ATPsyndelta (ATP synthase, delta subunit, isoform A) in Drosophila melanogaster

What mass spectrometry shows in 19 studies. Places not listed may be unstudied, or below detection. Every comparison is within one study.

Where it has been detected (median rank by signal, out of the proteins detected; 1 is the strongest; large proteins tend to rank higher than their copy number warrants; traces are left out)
- flight muscle: #40 of 2200 (1 study)
- whole body: #58 of 4300 (2 studies, 42 to 74)
- head: #100 of 5300 (3 studies, 60 to 190)
- prepupa: #190 of 6900 (1 study)
- embryo: #120 of 1600 (1 study)
- larva: #400 of 5100 (2 studies, 200 to 610)
- testis: #540 of 5700 (1 study)
- midgut: #400 of 1400 (3 studies, 300 to 690)
- S2 cells (Drosophila melanogaster with Cricket paralysis virus): #660 of 1400 (1 study)
- S2 cells: #700 of 1400 (1 study)

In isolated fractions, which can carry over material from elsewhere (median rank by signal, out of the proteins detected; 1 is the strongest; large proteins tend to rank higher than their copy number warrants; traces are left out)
- L2-4 cells, membranes: #66 of 3900 (1 study)
- Kc167 cells, nucleus: #74 of 3600 (1 study)
- L2-4 cells, final pellet: #110 of 3300 (1 study)
- L2-4 cells, soluble nuclear extract: #160 of 3800 (1 study)
- brain, mitochondria: #140 of 2000 (1 study)
- L2-4 cells, chromatin: #240 of 3400 (1 study)
- L2-4 cells, cytoplasm: #300 of 3300 (1 study)

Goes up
- P. entomophila infection (16 h) vs uninfected — dissected guts of adult female Drosophila melanogaster — 2.7-fold (n=5)

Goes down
- salm knockdown vs wild type — indirect flight muscles of adult Drosophila melanogaster — 1.9-fold (n=2)

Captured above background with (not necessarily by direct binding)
- 5' triphosphate dsRNA vs 5' hydroxyl dsRNA — nucleic acid affinity pull-downs from lysates of whole Drosophila melanogaster flies — 5.6-fold (n=3)

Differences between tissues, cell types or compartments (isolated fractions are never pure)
- jump muscle vs flight muscle — Drosophila melanogaster — 5.4-fold lower (n=2)